== Cytosolic 5'-nucleotidase 3 (nt5c3), Danio rerio [Q7SYN4] ==

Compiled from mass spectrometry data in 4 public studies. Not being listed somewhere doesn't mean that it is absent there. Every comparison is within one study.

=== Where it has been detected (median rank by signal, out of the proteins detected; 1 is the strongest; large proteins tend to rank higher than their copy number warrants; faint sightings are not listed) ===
embryo: #1300 of 7700 (1 study)
retina: #700 of 1300 (1 study)
larval trunk: #3000 of 5700 (1 study)
PAC2 cells: #4400 of 6400 (1 study)

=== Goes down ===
zebrafish PAC2 embryonic cell line cultured cells | day 18 (early stationary phase) vs day 7 (mid-exponential phase) | 2.4-fold (n=3)